**Central carbon and energy metabolites in mock-treated mouse RAW macrophages**

RAW 264.7 mouse macrophages, which are permissive for murine norovirus, were exposed to a mock lysate on ice for an hour, washed and then cultured for 7.5 hours. They were then rinsed with ammonium acetate and snap-frozen so that polar metabolites could be measured. This is the uninfected control for a norovirus infection experiment, and the panel covers nucleotides, glycolytic and pentose phosphate intermediates and TCA cycle acids.

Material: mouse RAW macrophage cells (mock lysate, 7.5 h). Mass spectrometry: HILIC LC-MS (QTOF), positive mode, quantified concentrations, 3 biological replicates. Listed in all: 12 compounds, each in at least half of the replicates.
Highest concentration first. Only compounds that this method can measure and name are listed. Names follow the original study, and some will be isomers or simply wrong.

ATP
Citric acid
ADP
AMP
Malic acid
Glucose 6-phosphate
NAD+
Fructose 1,6-bisphosphate
NADP+
Sedoheptulose 7-phosphate
6-Phosphogluconic acid
FAD

ATP far exceeds ADP and AMP, as expected in energetically healthy cultured cells. Citrate and malate are the most prominent TCA cycle acids, and erythrose 4-phosphate leads the sugar phosphates, ahead of glucose 6-phosphate.